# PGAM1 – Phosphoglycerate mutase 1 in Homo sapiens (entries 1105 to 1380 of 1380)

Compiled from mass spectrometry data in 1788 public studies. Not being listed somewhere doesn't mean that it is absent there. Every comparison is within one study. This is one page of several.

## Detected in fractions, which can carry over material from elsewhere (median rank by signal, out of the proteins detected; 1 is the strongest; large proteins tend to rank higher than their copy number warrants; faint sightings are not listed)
* dermis, salt-extractable matrix — no. 140 of 640 (1 study)
* HUVEC, extracellular vesicles (Homo sapiens with Zika virus) — no. 140 of 660 (1 study)
* amniotic fluid, extracellular vesicles — no. 320 of 3400 (3 studies, 250 to 330)
* SK-MEL-147 cells, extracellular vesicles — no. 130 of 500 (1 study)
* cingulate gyrus, sarkosyl-insoluble fraction — no. 190 of 1100 (1 study)
* prefrontal cortex, small extracellular vesicles — no. 120 of 440 (1 study)
* Huh7 cells, cytoplasm — no. 440 of 5700 (1 study)
* articular cartilage explants, culture medium — no. 120 of 460 (1 study)
* gastric mucus, mucus — no. 180 of 970 (1 study)
* DOK cells, migrasomes — no. 280 of 2300 (1 study)
* blood vessel organoids, secretome — no. 130 of 510 (1 study)
* K562 cells, extracellular vesicles — no. 250 of 1700 (2 studies, 200 to 300)
* neuroblastoma xenograft, plasma membrane — no. 390 of 4300 (1 study)
* hippocampus, lysis buffer extract — no. 400 of 4300 (1 study)
* SK-OV-3 cells, extracellular vesicles — no. 210 of 1200 (1 study)
* CD8+ T cells, extracellular vesicles — no. 150 of 580 (1 study)
* retinal pigment epithelium, mitochondria-enriched fraction — no. 410 of 4100 (1 study)
* cerebral cortex, microvessels — no. 500 of 6100 (1 study)
* HCT116 cells, membranes — no. 360 of 3100 (2 studies, 220 to 490)
* K562 cells, NP-40-soluble fraction — no. 470 of 5400 (1 study)
* ascites, extracellular vesicles — no. 250 of 1500 (1 study)
* hemodialysis filter membrane eluate, eluate — no. 210 of 1000 (1 study)
* brain, sarkosyl-insoluble fraction — no. 330 of 2500 (1 study)
* endothelial cells, soluble fraction — no. 150 of 530 (1 study)
* urine, extracellular vesicles — no. 280 of 1700 (6 studies, 140 to 460)
* virions (Zaire ebolavirus with Homo sapiens) — no. 390 of 3300 (1 study)
* BLaER1 cells, chromatin — no. 470 of 4800 (1 study)
* HEK293T cells, extracellular vesicles — no. 330 of 2300 (4 studies, 260 to 390)
* HEK293 cells, extracellular vesicles — no. 190 of 770 (1 study)
* NCI-H2081 cells, culture medium — no. 260 of 1400 (1 study)
* T cells, extracellular vesicles — no. 160 of 560 (1 study)
* caudate nucleus, extracellular vesicles — no. 210 of 840 (1 study)
* MCF-7 cells, extracellular vesicles — no. 330 of 2100 (3 studies, 63 to 480)
* iPSC-derived cardiomyocytes, culture medium — no. 280 of 1500 (1 study)
* aorta, heparin cation exchange peak — no. 310 of 1900 (1 study)
* HBEC34-KT cells, culture medium — no. 270 of 1400 (1 study)
* natural killer cells, extracellular vesicles — no. 190 of 700 (1 study)
* NB-19 cells, culture medium — no. 200 of 750 (1 study)
* 16HBE14o- cells, extracellular vesicles — no. 260 of 1200 (1 study)
* HEK293 cells, exported nanoparticle-condensate complexes — no. 380 of 2500 (1 study)
* fetal cortex cerebroids, soluble ECM fraction — no. 400 of 2800 (1 study)
* blood, depleted of abundant proteins — no. 200 of 710 (1 study)
* OMM2.5 cells, extracellular vesicles — no. 300 of 1600 (1 study)
* HEK293 cells, nucleoplasm — no. 470 of 3700 (2 studies, 220 to 720)
* stomach, ultrafiltrate below 10 kDa — no. 320 of 1700 (1 study)
* 16HBE14o- cells, microvesicles (Homo sapiens with Mycobacteroides abscessus) — no. 530 of 4500 (1 study)
* keratinocytes, integrin adhesion complexes — no. 310 of 1500 (1 study)
* bronchoalveolar lavage fluid, depleted of abundant proteins — no. 330 of 1700 (1 study)
* brain microvascular endothelial cells, extracellular vesicles (Homo sapiens with Escherichia coli) — no. 290 of 1200 (1 study)
* brain microvessels, microvessels — no. 340 of 1600 (1 study)
* platelets, extracellular vesicles — no. 240 of 810 (1 study)
* Kelly cells, plasma membrane — no. 490 of 3400 (1 study)
* glomerulus, cellular fraction — no. 400 of 2300 (1 study)
* MOLM-13 cells, mitochondria — no. 390 of 2100 (1 study)
* pancreatic cancer cell lines, nucleus — no. 460 of 2800 (1 study)
* liver, RIPA-insoluble fraction — no. 340 of 1600 (1 study)
* KU812 cells, RNA-binding proteome — no. 320 of 1400 (1 study)
* liver, low-speed pellet — no. 520 of 3600 (1 study)
* trophectoderm stem cells, cell surface — no. 280 of 1000 (1 study)
* IMR-90 cells, soluble fraction — no. 740 of 7100 (1 study)
* HCC4018 cells, culture medium — no. 360 of 1500 (1 study)
* SH-SY5Y cells, mitochondria — no. 520 of 3000 (1 study)
* Huh7 cells, culture medium — no. 360 of 1400 (1 study)
* brain microvascular endothelial cells, extracellular vesicles — no. 390 of 1500 (3 studies, 290 to 540)
* HL-60 cells, SMA-resistant membranes — no. 370 of 1400 (1 study)
* HEK293T cells, mitochondria — no. 530 of 2800 (2 studies, 420 to 640)
* SK-N-AS cells, plasma membrane — no. 660 of 4400 (1 study)
* 16HBE14o- cells, microvesicles — no. 650 of 3800 (1 study)
* HEK293T cells, microsomes — no. 840 of 6400 (1 study)
* NB-EBC1 cells, plasma membrane — no. 760 of 5000 (1 study)
* HCT116 cells, nucleus — no. 680 of 4100 (2 studies, 250 to 1100)
* platelets, secretome — no. 470 of 1900 (1 study)
* blood plasma, depleted of abundant proteins — no. 590 of 3000 (3 studies, 250 to 940)
* HEK293 cells, mitochondria — no. 610 of 3100 (4 studies, 510 to 900)
* SH-SY5Y cells, extracellular neuromelanin-like granules — no. 480 of 1900 (1 study)
* HCT116 cells, mitochondria — no. 580 of 2700 (1 study)
* engineered vascular tissue, ECM-enriched extract (guanidine) — no. 1000 of 7800 (1 study)
* liver, microsomes — no. 740 of 3800 (1 study)
* ARPE-19 cells, late endosomes — no. 600 of 2400 (1 study)
* ARPE-19 cells, early endosomes — no. 660 of 2600 (1 study)
* U2OS cells, microtubule-enriched residue — no. 720 of 2800 (1 study)
* foreskin fibroblasts, nucleus — no. 910 of 4500 (1 study)
* NCCIT cells, membranes — no. 800 of 3400 (1 study)
* BEAS-2B cells, nucleus — no. 880 of 3600 (1 study)
* myoblasts, membranes — no. 830 of 3000 (1 study)
* hippocampus, RIPA buffer extract — no. 990 of 4200 (1 study)
* HAP1 cells, mitochondria — no. 810 of 2700 (1 study)
* A549 cells, late endosomes (Homo sapiens with Influenza A virus) — no. 1300 of 7200 (1 study)
* A549 cells, early endosomes (Homo sapiens with Influenza A virus) — no. 1500 of 7400 (1 study)
* MDA-MB-231 cells, nucleus — no. 1200 of 4600 (1 study)
* HEK293F cells, nucleus — no. 1400 of 5100 (1 study)
* angular gyrus, sarkosyl-insoluble fraction — no. 2000 of 7500 (1 study)
* glioblastoma cells, mitochondria-associated membranes — no. 2100 of 7500 (1 study)

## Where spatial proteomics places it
* cytosol — U2OS cells, HFFF2 cells, HEK293 cells, SGBS adipocytes, SGBS preadipocytes, THP-1 cells, iNeurons, HaCaT cells, CFBE41o- cells, A549 cells
* cytoplasm — MRC-5 cells, fibroblasts, HCT116 cells

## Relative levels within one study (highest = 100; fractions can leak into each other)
* kidney cancer cell lines 100, autonomic ganglia cancer cell lines 60, haematopoietic and lymphoid cancer cell lines 59, soft tissue cancer cell lines 49, down to biliary tract cancer cell lines 25
* BT-549 cells 100, HCC1569 cells 69, LCC2 cells 68, MCF7 cells 68, down to HCC1937 cells 46
* dermis 100, subcutis 55, epidermis 47, stratum corneum 23
* OCI-AML2 cells 100, OCI-AML3 cells 91, THP-1 cells 84, NB4 cells 79, down to MM1 cells 34
* COR-L24 cells 100, TT cells 96, KYSE-270 cells 31, SU.86.86 cells 23
* fractions of trophectoderm stem cells: extracellular vesicles 100, whole 73, nanovesicles 11
* pelvis 100, skull 60, vertebra 48
* PLC/PRF/5 cells 100, HLE cells 97, HuH-6 cells 89, PH5CH hepatocytes 87, down to Hep3B cells 41
* NCI-H2030 cells 100, NCI-H1975 cells 84, BLM cells 73, A431 cells 72, down to K562 cells 34
* PANC-1 cells 100, Panc 10.05 cells 90, MIA PaCa-2 cells 77, HPAC cells 69, down to AsPC-1 cells 37
* PLC/PRF/5 cells 100, HLE cells 97, Huh-6 cells 89, PH5CH cells 86, down to Hep3B cells 41
* astrocytes 100, GIN28 cells 52, GIN8 cells 42, GIN31 cells 42
* red blood cells 100, reticulocytes 52, bone marrow reticulocytes 19
* gastric tumor tissue immune cells 100, gastric tumor stroma 96, gastric tumor tissue 25
* fractions of neural stem cells: cytosol 100, whole 93, nucleus 28
* NOMO-1 cells 100, MOLM-16 cells 63, K562 cells 42
* fractions of HEK293T cells: whole 100, microsomes 69, REEP5-positive ER membrane vesicles 57
* fractions of HEK293T cells: whole 100, microsomes 57, SEC61b-positive ER membrane vesicles 40
* fractions of MDA-MB-231 cells: large extracellular vesicles 100, motile vesicles 55, blebbisomes 53, small extracellular vesicles 36

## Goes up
* primary B cells isolated from human peripheral blood and cultured; EBV infection (7 days) vs uninfected: 1.4× (n=3)
* primary B cells isolated from human peripheral blood and cultured; EBV infection (14 days) vs uninfected: 1.6× (n=3)
* primary B cells isolated from human peripheral blood and cultured; EBV infection (28 days) vs uninfected: 1.6× (n=3)
* chromatin fraction of human BLaER1 cells; 24 h after induction vs uninduced, both DMSO vehicle: 2.7× (n=3)
* blood plasma fractions of elderly patients after depletion of abundant proteins; activated platelet-rich plasma vs platelet-poor plasma: 15× (n=32)
* serum of patients undergoing elective major surgery; end of surgery vs before surgery: 3.3× (n=20)
* serum of patients undergoing elective major surgery; first postoperative day vs before surgery: 2.1× (n=20)
* cultured human bone marrow mesenchymal stem cells; anoxia vs 20% oxygen: 2.4× (n=3)
* cultured human bone marrow mesenchymal stem cells; ischemia vs 20% oxygen: 2.2× (n=3)
* human BT-549 breast cancer cells vs human MCF-10A breast epithelial cells; BT-549 triple-negative breast cancer cells vs non-tumorigenic MCF-10A cells: 1.5× (n=9)
* human Calu-3 cells; SARS-CoV-2 infection (24 h) vs mock: 1.8× (n=3)
* human cerebral organoids derived from stem cells; day 70 vs day 0 of differentiation: 1.7× (n=4)
* human cerebral organoids derived from stem cells; day 120 vs day 0 of differentiation: 2.1× (n=4)
* cerebrospinal fluid from human patients; subarachnoid hemorrhage vs control: 1.6× (n=4)
* human cerebrospinal fluid; Alzheimer's disease vs control: 1.8× (n=15)
* differentiated epithelial cells of human colon organoids grown in vitro vs stem cells of human colon organoids grown in vitro; differentiated cells vs stem cells: 1.6× (n=3)
* conditioned basal media from primary human coronary artery smooth muscle cells; wild-type anastellin (30 µM, 24 h) vs untreated: 1.7× (n=3)
* conditioned basal media from primary human coronary artery smooth muscle cells; L37AY40A mutant anastellin (30 µM, 24 h) vs untreated: 1.7× (n=3)
* conditioned medium of human DiFi colorectal cancer cells; 3D bioreactor vs 2D plate culture, supermeres: 2.2× (n=3)
* human HCC827 lung adenocarcinoma cells; gefitinib-resistant HCC827/GR vs parental HCC827: 2.6× (n=3)
* human HCT116 colorectal cancer cells; CSC-enriched spheroids in serum-free 3D culture vs adherent parental cells in serum-containing medium: 1.5× (n=3)
* human HEK293 wild-type cells; hypoxia (1% O2, 1 week) vs normoxia (21% O2): 1.6× (n=3)
* CD34-positive hematopoietic stem cells from mobilized peripheral blood of healthy donors, expanded in vitro; 14 days on 3D PDMS scaffolds vs day 0: 2.2× (n=4)
* culture medium of differentiated human HepaRG cells; 5 µM tebufenpyrad (24 h) vs DMSO solvent control: 1.6× (n=3)
* culture medium of differentiated human HepaRG cells; 10 µM tebufenpyrad (24 h) vs DMSO solvent control: 1.8× (n=3)
* laser-microdissected hippocampal neurons (CA1 and subiculum) from post-mortem human brain; GVD-bearing neurons from Alzheimer's disease vs control neurons: 2.5× (n=12)
* laser-microdissected hippocampal neurons (CA1 and subiculum) from post-mortem human brain; tangle-bearing neurons from Alzheimer's disease vs control neurons: 2.5× (n=11)
* human HL-60 cells; ATRA (10 µM, 72 h) vs no ATRA, wild type: 1.5× (n=2)
* human hTERT RPE-1 retinal pigment epithelial cells; ionizing radiation-induced senescence vs proliferating cells: 1.5× (n=4)
* NP-40-insoluble fraction of human IMR90 lung fibroblasts; replicative senescent vs proliferative: 1.7× (n=4)
* NP-40-insoluble fraction of human IMR90 lung fibroblasts; replicative senescent vs proliferative, both ATP-supplemented: 1.8× (n=4)
* proliferative early-passage human IMR90 lung fibroblasts; Inflachromene (5 days) vs untreated: 1.9× (n=3)
* intestinal biopsies (ileum or colon) from newly diagnosed, treatment-naive patients and healthy controls; Crohn's disease vs healthy control: 1.7× (n=67)
* human jejunal enteroids derived from adult stem cells; apical-out suspension culture vs Matrigel culture, both in differentiation medium for 6 days: 1.9× (n=4)
* human JeKo-1 mantle cell lymphoma cells with CRISPR activation; CTL019 CAR-T cells (3 days) vs no CAR-T cells, non-targeting control: 1.6× (n=3)
* human K029A melanoma cells; chronic BRAF-inhibitor resistant vs parental, both DMSO-treated: 1.3× (n=3)
* lysosomes isolated by Lyso-IP from human K562 CRISPRi cells (total lysosomal extract); ATP6V1E1 knockdown vs non-targeting control: 2.3× (n=3)
* membrane proteins from human lung adenocarcinoma cell lines; CL1-5 cell line vs CL1-0 cell line: 3.2× (n=3)
* human MDA-MB-231 breast cancer cells; palbociclib (7 days) vs DMSO, serum-free medium for the last 24 h: 1.4× (n=3)
* serum-free culture medium of human MDA-MB-231 breast cancer cells; palbociclib (7 days) vs DMSO: 1.4× (n=3)
* human MDA-MB-231 breast cancer cells; Melbourne Medium vs conventional DMEM, both in 2D culture: 1.6× (n=4)
* monocyte-derived myeloid cells from healthy human blood donors; CAF-induced MDSC vs immature dendritic cells: 1.9× (n=3)
* iPSC-derived neural stem cells from human donors; 3D neurosphere culture vs 2D monolayer culture: 1.8× (n=5)
* hSYN1::dTomato-positive cells FACS-sorted from telencephalic organoids grown from human H9 dual reporter stem cells; day 120 vs day 40 in hSYN1::dTomato+ neurons: 1.5× (n=3)
* human PaTu-8902 pancreatic cancer cells; 5 uM brequinar (7 days) vs DMSO: 1.5× (n=3)
* human erythrocytes isolated from peripheral blood vs human circulating reticulocytes isolated from peripheral blood; erythrocytes vs circulating reticulocytes: 1.9× (n=4)
* human RPE1 cells arrested in G1 with palbociclib; palbociclib 6 days vs 2 days: 1.3× (n=3)
* human RPE1 cells arrested in G1 with palbociclib; palbociclib alone (enlarged) vs palbociclib plus Torin1 for 6 days: 1.8× (n=3)
* postoperative abdominal drain fluid from patients after pancreatic surgery; postoperative leakage vs no leakage, day 3 after surgery: 1.7× (n=14)
* in vitro stimulated primary human T cells; chronic vs acute stimulation at day 8: 1.5× (n=3)
* post-mortem middle temporal lobe grey matter from human donors; early-onset Alzheimer's disease vs age-matched cognitively unimpaired younger controls: 1.8× (n=11)
* post-mortem middle temporal lobe grey matter from human donors; late-onset Alzheimer's disease vs age-matched cognitively unimpaired older controls: 1.7× (n=31)

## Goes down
* human 22Rv1 prostate cancer cells vs human RWPE-1 benign prostate epithelial cells; 22Rv1 prostate cancer cells vs benign RWPE-1 cells, both in MEM: 1.7× (n=3)
* human A1847 ovarian cancer cells; thalidomide-degrader-resistant vs parental: 1.5× (n=4)
* extracellular vesicles isolated from human amniotic fluid; term vs second trimester gestation: 2× (n=6)
* human ASC/TERT1 adipose-derived mesenchymal stem cells carrying an empty vector; osteogenic induction for 14 days vs growth medium (day 0), mock control cells: 1.7× (n=3)
* human ASC/TERT1 adipose-derived mesenchymal stem cells carrying a control shRNA vector; osteogenic induction for 14 days vs growth medium (day 0), control shRNA cells: 1.7× (n=3)
* human bone marrow-derived mesenchymal stromal cells expanded in culture; adipogenic differentiation (14 days) vs undifferentiated: 1.9× (n=5)
* human bone marrow reticulocytes vs human circulating reticulocytes isolated from peripheral blood; bone marrow (immature) reticulocytes vs circulating reticulocytes: 2.8× (n=4)
* cultured human cancer cells; IMT1 (96 h) vs untreated: 1.3× (n=5)
* extracellular matrix purified from cultured human dermal fibroblasts with inducible shRNA, treated with sorbitol; doxycycline-induced anti-PRSS35 shRNA vs anti-PRSS35 shRNA without doxycycline (DMSO): 2.1× (n=3)
* human neocortex-derived neuroepithelial stem cell cultures; 60 days of differentiation vs undifferentiated stem cells: 2.2× (n=3)
* human neocortex-derived neuroepithelial stem cell cultures; 90 days of differentiation vs undifferentiated stem cells: 3.8× (n=3)
* esophageal biopsies from humans; Barrett's esophagus vs normal esophagus: 2× (n=5)
* frontal cortex tissue homogenates from human donors; cerebral amyloid angiopathy vs non-demented controls (Braak 0-3): 1.7× (n=5)
* human HEK293 cells; formalin fixation vs fresh-frozen, 120 min heat incubation: 2.8× (n=4)
* human HFFF-TERT fibroblasts; MG132 (from 2 h after infection) vs no MG132, in vaccinia virus infection at 12 h: 1.5× (n=3)
* human HMC3 microglial cells; Torin2 (24 h) vs DMSO: 1.5× (n=3)
* induced hepatocytes differentiated from human iPSCs in culture vs human induced pluripotent stem cells; induced hepatocytes vs iPSCs, both control: 1.6× (n=5)
* human hiPSC-derived Ngn2-induced neurons vs human hiPSCs; Ngn2-induced neurons (18 days) vs hiPSCs: 1.9× (n=2)
* H9 human embryonic stem cells differentiating into induced neurons by NGN2 induction; day 6 vs day 0 of neuronal differentiation: 1.7× (n=2)
* H9 human embryonic stem cells differentiating into induced neurons by NGN2 induction; day 12 vs day 0 of neuronal differentiation: 1.3× (n=2)
* human induced pluripotent stem cells 201B7 vs human dermal fibroblasts HDF1388 in culture; iPSC 201B7 vs parental dermal fibroblasts: 1.5× (n=3)
* infrarenal abdominal aorta tissue from human adults; aneurysm tissue without thrombus vs control aorta: 2× (n=5)
* human NGN3-inducible iPSC-derived neurons (NGN3m line) differentiated in culture; day 5 vs day 0 of doxycycline-induced NGN3 differentiation: 1.8× (n=3)
* human NGN3-inducible iPSC-derived neurons (NGN3m line) differentiated in culture; day 5 vs day 3 of doxycycline-induced NGN3 differentiation: 1.6× (n=3)
* human iPSC-derived (KOLF2.1J) neurons differentiated for 21 days; HSV-1 (MOI 1, 5 days) vs mock infection: 1.5× (n=3)
* human Ff-I01 iPSCs differentiated into hepatocyte-like cells in 2D culture; day 7 of differentiation vs day 0 iPSCs: 2.5× (n=3)
* human Ff-I01 iPSCs differentiated into hepatocyte-like cells in 2D culture; day 9 of differentiation vs day 0 iPSCs: 2.6× (n=3)
* human Ff-I01 iPSCs differentiated into hepatocyte-like cells in 2D culture; day 11 of differentiation vs day 0 iPSCs: 3.3× (n=3)
* human Ff-I01 iPSCs differentiated into hepatocyte-like cells in 2D culture; day 13 of differentiation vs day 0 iPSCs: 3.6× (n=3); this study has 2 more such comparisons
* immortalized human KM155C25 skeletal muscle satellite cells; differentiation day 3 (72 h) vs proliferating myoblasts (day -1): 1.5× (n=3)
* immortalized human KM155C25 skeletal muscle satellite cells; differentiation day 4 (96 h) vs proliferating myoblasts (day -1): 1.8× (n=3)
* liver tissue from patients with hepatocellular carcinoma; hepatocellular carcinoma tumor vs adjacent non-tumor tissue: 1.7× (n=124)
* formalin-fixed paraffin-embedded liver tissue from patients with hepatocellular carcinoma; lymphocyte-rich hepatocellular carcinoma vs adjacent normal tissue: 1.6× (n=13)
* single human MDA cells; fixed for 24 h (0.1) vs fresh: 1.5× (n=19)
* single human MDA cells; fixed for 24 h (0.3) vs fresh: 1.7× (n=19)
* single human MDA cells; fixed for 24 h (1) vs fresh: 2.2× (n=19)
* mitochondria isolated from COX4I1-knockout human MOLM-13 leukemia cells; wild-type COX4I1 cDNA vs empty vector: 1.4× (n=3)
* primary human myotubes differentiated in culture from skeletal muscle myoblasts in serum-free medium; day 10 vs day 1 of differentiation, with IGF1: 1.7× (n=4)
* bioprinted 3D vascularized placenta barrier tissue models made from primary human trophoblasts and stroma cells; late-stage vs early-stage model: 1.8× (n=3)
* prostate tissue from men after radical prostatectomy; prostate cancer (all five grades pooled) vs benign prostatic hyperplasia: 2.5× (n=5)
* human ReNcell neural stem cells differentiated into neurons; day 18 vs day 0 of neuronal induction, 3D culture: 1.4× (n=2)
* saliva of adults with stage III grade C periodontitis; 6 months after non-surgical periodontal treatment vs before treatment: 1.6× (n=10)
* human SH-SY5Y neuroblastoma cells; differentiated vs undifferentiated, wild type: 1.5× (n=3)
* full-thickness skin biopsies from leg wounds of healthy older adults; 2 days after wounding vs 1 day after wounding: 1.4× (n=14)
* human SKOV3-IP1 ovarian cancer cells; 500 nM decitabine vs untreated: 1.6× (n=3)
* human SW620 colorectal cancer cells; oxaliplatin vs untreated, both with OGT knockdown: 1.6× (n=3)

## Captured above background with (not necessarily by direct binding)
* anti-FLAG pull-downs from human 293 cells transfected with FLAG-AK2 vs anti-FLAG pull-downs from human 293 cells transfected with empty vector; FLAG-AK2 pull-down vs empty vector pull-down, both SDA crosslinked in cells: 2.9× (n=3)
* immunoprecipitates from parental human HCT116 cells; HUWE1 pull-down vs IgG control, parental cells: quantified only in Parental HUWE1 IP (n=3)
* immunoprecipitates from human HCT116 cells with the wild-type HUWE1 cysteine re-introduced at the endogenous locus; HUWE1 pull-down vs IgG control, HUWE1-WT cells: quantified only in WT HUWE1 IP (n=3)
* Strep-Tactin pull-downs from human HEK293 Flp-In T-REx cells stably expressing Strep-HA tagged bait proteins; PP1alpha pull-down vs GFP alone: 2.4× (n=3)
* APEX2 proximity-labelling streptavidin pull-downs from human HEK293 Flp-In T-REx cells; APEX2-ULK1 vs APEX2 alone, both with FIP200 siRNA: 2.6× (n=3)
* streptavidin pull-downs of probe-labelled HEK293 cell lysate; alkyne probe ABP865 pull-down vs DMSO: 2.8× (n=3)
* StrepTactin pull-downs from doxycycline-induced human HEK 293 cells overexpressing a Strep-HA-tagged bait; SLC4A2 pull-down vs GFP alone: quantified only in SLC4A2 (n=2)
* streptavidin pull-downs of biotinylated proteins from human HEK293 DPP9 knockout Flp-In T-REx cells; HA-miniTurboID-DPP9 pull-down vs DPP9 knockout cells without bait: quantified only in mTB-DPP9 bait (n=3)
* BAR pull-downs from human MCF7 cells; ERα BAR vs no-primary-antibody control: 2.4× (n=3)
* KMT2A-rearranged B-cell precursor acute lymphoblastic leukemia patient-derived xenograft cells isolated from spleens of NSG mice; surface biotinylation pull-down vs non-biotinylated control: quantified only in Biotinylated (n=11)

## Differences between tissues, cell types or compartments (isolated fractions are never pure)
* Homo sapiens; primary adipocytes vs stromal vascular fraction: 1.6× higher (n=7)
* Homo sapiens ascites; EV-rich SEC fraction vs bulk protein SEC fraction: 3.6× higher (n=12)
* archival FFPE triple-negative breast cancer tissue, laser-microdissected cellular neighborhoods; immune-enriched vs tumor-enriched cellular neighborhood: 1.5× higher (n=4)
* Homo sapiens CD4+ T cells; nucleus vs cytosol, resting cells: 7.7× lower (n=3)
* Homo sapiens CD4+ T cells; membrane/organelle fraction vs cytosol, resting cells: 4.1× lower (n=3)
* Homo sapiens; CD8+ T cells vs B cells: 1.7× higher (n=4)
* cortical brain tissue of healthy adult humans; isolated cerebral vessels vs bulk cortical tissue: 4.8× lower (n=4)
* Homo sapiens cultured cells; nucleus vs cytoplasm in mock-infected cells: 7.7× lower (n=4)
* Homo sapiens; cultured fibroblasts vs cultured keratinocytes: 5× higher (n=5)
* Homo sapiens; dermal interstitial fluid vs blood plasma: 3.3× higher (n=5)
* conditioned medium of human DiFi colorectal cancer cells; supermeres vs extracellular vesicle pellet, 2D culture: 6× higher (n=3)
* conditioned medium of human DiFi colorectal cancer cells; supermeres vs extracellular vesicle pellet, 3D culture: 2.5× higher (n=3)
* conditioned medium of human DiFi colorectal cancer cells grown in a 3D hollow-fiber bioreactor; heavy EVs vs small EVs: quantified only in Small EVs (n=4)
* conditioned medium of human DiFi colorectal cancer cells grown in a 3D hollow-fiber bioreactor; non-vesicular fraction vs small EVs: quantified only in Small EVs (n=4)
* Homo sapiens; fibroblasts vs embryonic stem cells: 2.4× lower (n=3)
* laser-capture microdissected formalin-fixed lung tissue from humans; fibroblastic foci vs IPF alveoli: 3.8× higher (n=12)
* Homo sapiens foreskin fibroblasts; nuclear vs cytoplasmic fraction, mock-infected: 15× lower (n=3)
* Homo sapiens; tumor cell regions vs cancer-associated fibroblast regions: 3.9× lower (n=3)
* Homo sapiens plasma membrane; HBMEC/ciB vs hCMEC/D3 plasma membrane: 1.6× higher (n=3)
* Homo sapiens HEK293F cells; nuclear fraction vs cytoplasmic fraction: 16× lower (n=4)
* human HEK293T cells expressing cleavable epitope-tagged REEP5; microsomes vs cell lysate: 1.5× lower (n=3)
* human HEK293T cells expressing cleavable epitope-tagged SEC61b; microsomes vs cell lysate: 1.8× lower (n=3)
* Homo sapiens; HT-29 cells vs iPSCs: 1.5× lower (n=3)
* Homo sapiens; hiPS cells vs HEK293 cells, both carrying inducible KRAB-dCas9: 1.8× higher (n=3)
* Homo sapiens iPSC-derived cortical neurons; neurites vs somata, wild-type ZNF804A: 2× higher (n=5)
* Homo sapiens extracellular vesicles; MDA-MB-231 exosomes vs MCF7 exosomes: 4.1× higher (n=4)
* extracellular vesicles from human MDA-MB-231 breast cancer cells; MoVes vs small EVs: 1.5× higher (n=3)
* Homo sapiens; monocytes vs CD8+ T cells: 2.2× higher (n=4)
* serum-free conditioned medium of human MRC5 lung fibroblasts; extracellular vesicle fraction vs soluble factor fraction: 2.4× lower (n=5)
* human neural stem cells; nucleus vs whole cell input: 2.8× lower (n=4)
* human neural stem cells; nucleus vs cytosol: 3.4× lower (n=4)
* Homo sapiens; ductal organoids vs exocrine tissue: 11× higher (n=2)
* Homo sapiens prefrontal cortex; large EVs vs small EVs, both from non-demented controls: 2.5× higher (n=3, technical repeats)
* Homo sapiens; SCC-25 cells vs HSC-6 cells: 2× higher (n=3)
* Homo sapiens; skull vs pelvis: 1.7× lower (n=15)
* Homo sapiens; subacromial bursa vs supraspinatus tendon: 2.3× lower (n=7)
* human SW480 colorectal cancer cells; small membrane-bound remnants vs cell lysate: 1.5× lower (n=3)
* Homo sapiens; synovial fluid vs blood plasma: 5.5× higher (n=9)
* Homo sapiens white matter; purified myelin vs white matter homogenate: 8× lower (n=2)

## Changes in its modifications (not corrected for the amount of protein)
* K176 acetylation (P18669): human HAP1 cells; HDAC3 knockout with catalytically inactive HDAC3 vs wild type: 1.5× lower (n=3)
* S118 phosphorylation (P18669): human OE19 oesophageal adenocarcinoma cells; lapatinib (24 h) vs DMSO: 3× lower (n=3)
* S118 phosphorylation (P18669): differentiated human SGBS adipocytes at day 12 vs human SGBS preadipocytes; differentiated adipocytes (solvent) vs preadipocytes: 2.6× lower (n=4)
* S118 phosphorylation (P18669): human skin-derived mast cells cultured from skin; SCF (8 min) vs untreated: 1.9× higher (n=3)
* S118 phosphorylation (P18669): human skin-derived mast cells cultured from foreskin tissue; SCF (8 min) vs untreated: 1.9× higher (n=3)
* S14 phosphorylation (P18669): human 5637 bladder cancer cells; hypoxia and glucose deprivation vs normoxia and glucose-replete: 1.8× higher (n=3)
* S14 phosphorylation (P18669): human Jurkat T cells; activation for 6 h vs unstimulated: 3.5× lower (n=3)
* S14 phosphorylation (P18669): human pancreatic tissue; pancreatic tumor vs non-tumor tissue: 4.1× higher (n=15)
* S23 phosphorylation (P18669): human MCF7 breast cancer cells; long-term estrogen-deprived (LTED) vs parental, both serum-starved and unstimulated: 94× higher (n=3)
* S23 phosphorylation (P18669): human MCF7 breast cancer cells; tamoxifen-resistant (TAMR) vs parental, both serum-starved and unstimulated: 65× higher (n=3)
* S23 phosphorylation (P18669): human SU-DHL-4 cells; additional 10% serum (10 min) vs untreated: 5.4× higher (n=4)
* S31 phosphorylation (P18669): human pluripotent stem cells differentiating into cerebral organoids; 8 days vs 0 min of differentiation: 1.4× lower (n=4)
* T96 phosphorylation (P18669): human cardiac myocytes (HCM) in culture; 10% serum (10 min) vs untreated: 84× lower (n=4)
* Y92 phosphorylation (P18669): human pancreatic tissue; pancreatic tumor vs non-tumor tissue: 1.9× lower (n=15)
* Y92 phosphotyrosine (P18669): orthotopic xenograft tumours of human HPAF-II pancreatic cancer cells in NSG mice; ETC-159 (56 h) vs vehicle: 1.6× lower (n=5)